# Lipid composition of untreated human HCT 116 colorectal cancer spheroids (1 to 257 of 515)

HCT 116 is a human colorectal carcinoma cell line. Here it was grown as three-dimensional spheroids by the liquid overlay method for 14 days without drug. Whole spheroids were lysed, and lipids were extracted and profiled by reversed-phase LC-MS in both ion modes. Amounts were quantified against spiked internal standards and expressed per microgram of protein.

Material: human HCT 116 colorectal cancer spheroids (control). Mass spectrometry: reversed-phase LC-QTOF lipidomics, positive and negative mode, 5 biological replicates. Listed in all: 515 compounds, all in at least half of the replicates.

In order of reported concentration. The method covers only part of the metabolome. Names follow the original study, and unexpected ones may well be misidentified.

FA 18:1; FA 16:0; FA 18:0; SM 18:1;O2/16:0; PC 16:0_18:1; PE P-16:0_18:1; PC 16:0_16:1; TG 16:0_18:1_18:1; PE O-16:1_18:1; PC 18:0_18:1; TG 16:0_16:1_18:1; PE 18:0_18:1; TG 18:0_18:1_18:1; CAR 18:0; PC 18:1_18:1; TG 16:0_16:0_18:1; PC 14:0_16:0; PE P-16:0_20:4; TG 16:0_18:0_18:1; TG 18:1_18:1_18:1; PC 16:0_16:0.
PE 18:1_18:1; PI 18:0_20:4; FA 20:4; TG 14:0_16:0_18:1; PC 16:1_18:1; LPC 16:0; TG 16:1_18:1_18:1; LPC 18:1; PS 18:0_20:4; PE 16:0_20:4; PE P-18:1_20:4; TG 14:0_16:1_18:1; PE 16:0_18:1; PE P-18:1_18:1; PE O-18:1_18:1; TG 18:0_18:0_18:1; TG 18:0_18:1_20:1; FA 16:1; TG 14:0_16:0_16:1; PE P-16:0_16:1; PE O-18:2_18:1.
PE P-18:0_20:4; TG 18:1_18:1_20:1; TG 16:0_18:1_24:1; PE O-16:1_16:1; PE P-18:0_18:1; PI 18:0_18:1; PE 16:1_18:1; CAR 24:1; PE 18:0_20:4; FA 22:6; CAR 20:1; TG 16:1_16:1_18:1; CAR 16:0; PE P-16:0_22:6; LPC 18:0; PC 18:1_20:1; TG 18:1_18:1_24:1; TG 16:0_24:0_18:1; FA 20:1; DG 16:0_18:1; TG 18:1_20:1_20:1.
TG 18:1_18:1_20:4; DG 18:1_18:1; Cer 18:1;O2/16:0; TG 16:0_22:0_18:1; PC O-16:1_18:1; PE 18:1_20:4; SM 18:0;O2/16:0; PS 18:0_16:1; PI 16:0_18:1; Cer 18:1;O2/24:0; PC 14:0_16:1; PC 16:1_16:1; TG 16:0_18:1_20:4; HexCer 44:2;O3; SM 18:1;O2/24:1; DG 16:1_18:1; FA 22:5; CAR 24:0; TG 16:0_18:1_26:0; PC O-16:1_16:0; PC 14:0_14:0.
TG 12:0_14:0_18:1; FA 24:0; DG O-23:1_16:1; Cer 18:1;O2/24:1; FA 26:1; TG 12:0_16:1_18:1; PC 16:0_20:4; PS 22:0_18:1; TG 18:0_18:1_20:4; PI 18:1_18:1; TG 14:0_16:0_18:0; PC 16:0_18:2; FA 18:2; PE P-16:0_22:4; TG 18:1_18:1_26:1; FA 24:1; FA 26:0; PI 18:0_20:3; TG 14:0_16:0_16:0; PC 16:0_18:0; PE 16:0_16:1.
Cer 18:0;O2/24:0; DG 14:0_18:1; PE P-18:1_16:1; SM 18:0;O2/14:0; LPC 28:0; PC 18:1_18:2; PC O-16:1_16:1; PE P-16:0_20:5; PE 18:1_20:1; PI 18:1_20:4; TG 26:0_18:1_18:1; PC 16:0_17:1; LPC 16:1; PI 16:0_20:4; PS 18:1_18:1; PS 24:0_18:1; TG 16:0_16:0_18:0; TG 16:0_18:1_22:6; PS 20:0_18:1; PC O-16:0_16:1; PE O-18:2_16:1.
FA 20:3; PI 18:0_22:4; TG 14:0_14:0_16:0; PE 18:1_18:2; FA 22:4; DG 18:1_20:4; PC 18:1_20:4; PC 16:1_18:2; PE P-18:0_22:6; Cer 18:1;O2/24:0;O; PC 18:0_18:2; Cer 18:0;O2/24:0;O; PE P-18:1_22:6; PE O-16:1_22:1; PC O-14:1_16:0; PE P-16:0_18:2; PC 20:0_18:1; PI 16:1_18:1; PE O-16:1_16:0; PG 16:0_18:1; DG 18:0_18:1.
TG 16:0_17:1_18:1; TG 18:0_18:1_22:5; PA 18:0_18:1; PC 18:0_20:4; PC O-16:1_20:4; Cer 18:0;O2/16:0; Cer 18:1;O2/22:0; PE O-16:1_20:3; TG 16:1_18:1_20:4; PC 17:0_18:1; PS 18:2_18:2; FA 14:0; PC 17:1_18:1; PE P-18:1_20:1; PI 38:3; TG 18:0_17:1_18:1; TG 18:1_18:1_22:6; FA 22:0; TG 16:0_18:0_18:0; TG 14:1_16:1_18:1; SM 32:1;O2.
TG 18:1_18:1_22:5; SM 18:1;O2/22:0; PE P-16:0_20:3; PI 16:0_16:1; PE O-18:1_16:0; PE P-18:0_22:5; TG 16:0_16:1_20:4; PC O-16:0_18:1; PS 18:0_18:2; TG 16:1_18:1_18:2; FA 20:5; FA 20:0; FA 28:0; PE O-18:1_22:4; PI 18:0_22:5; TG 17:1_18:1_18:1; FA 22:1; PS 18:1_22:1; PE 20:0_18:1; SM 18:1;O2/24:0; PA 18:1_18:1.
PI 18:0_20:1; PE P-18:0_20:5; HexCer 18:1;O2/24:0;O; TG 16:0_16:0_20:4; PE P-18:0_18:2; PI 18:0_22:6; PE P-20:0_18:1; TG 16:0_18:1_22:4; PC O-37:9; PS 18:1_24:1; HexCer 18:1;O2/24:0; PC 36:3; TG 18:0_18:1_22:6; PE P-18:0_16:0; TG 12:0_14:0_16:0; PE 16:1_16:1; PC 16:0_22:6; TG 12:0_14:0_16:1; DG 16:1_16:1; SM 18:0;O2/24:0; PE O-18:2_20:5.
TG 16:0_18:0_20:4; LPC 26:0; TG 18:1_20:1_18:2; TG 14:0_14:1_16:1; FA 30:0; PE 24:0_18:1; TG 16:0_16:1_17:1; PS 40:6; Cer 18:2;O2/24:0; PC O-16:0_16:0; PE 18:0_20:5; TG 16:0_16:1_22:6; PS 40:4; PC O-16:0_14:0; PE P-18:1_20:5; TG 15:0_17:0_17:1; PI 18:0_20:2; PG 18:1_18:1; PE 22:0_18:1; SM 34:2;O2; TG 16:0_17:0_18:1.
PE 18:1_22:6; TG 18:0_18:1_26:0; TG 16:0_16:0_22:6; PC O-35:8; PE P-18:1_18:2; PE O-18:1_20:3; HexCer 42:0;O2; HexCer 18:1;O2/16:0; PE O-24:2_18:1; TG 16:0_14:1_16:1; PC O-18:0_18:1; PC O-18:2_18:1; TG 18:1_18:1_19:1; PE P-18:0_22:4; PE P-15:0_18:1; TG 16:0_18:0_20:0; PC 18:1_22:6; PC O-16:1_22:5; TG 18:0_20:1_20:4; SM 36:1;O2; TG 18:0_18:0_20:4.
LPE O-16:1; PE P-22:1_18:1; TG 16:1_18:1_22:6; PE 20:1_20:1; PC 26:0_18:1.

Free oleic, palmitic and stearic acids rank at the very top, ahead of the main membrane phospholipids such as PC 16:0_18:1 and SM 18:1;O2/16:0. High free fatty acids can partly reflect lipolysis during handling. Ether-linked and plasmalogen PE species such as PE P-16:0_18:1 are prominent, as are palmitate- and oleate-rich triglycerides.